# ND4 NADH-ubiquinone oxidoreductase chain 4, Mus musculus

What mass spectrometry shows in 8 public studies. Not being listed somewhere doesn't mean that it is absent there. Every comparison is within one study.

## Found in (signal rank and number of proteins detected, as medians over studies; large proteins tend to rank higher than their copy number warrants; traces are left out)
* thalamus	no. 2700 of 8800 (1 study)
* Hepa 1-6 cells	no. 2100 of 4500 (1 study)
* prefrontal cortex	no. 2600 of 6200 (1 study)
* fibroblasts	no. 3900 of 7900 (1 study)
* brain	no. 4300 of 7600 (1 study)
* ML-1 cells	no. 4500 of 7000 (1 study)
* somites	no. 4700 of 7500 (1 study)
* anterior presomitic mesoderm	no. 5000 of 7500 (1 study)

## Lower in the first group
* splenic CD23+ B cells from mice, purified and stimulated in vitro | TLR9 ligand added vs none, in Rock1 knockout B cells stimulated with anti-IgM and anti-CD40 | 1.5-fold (n=4)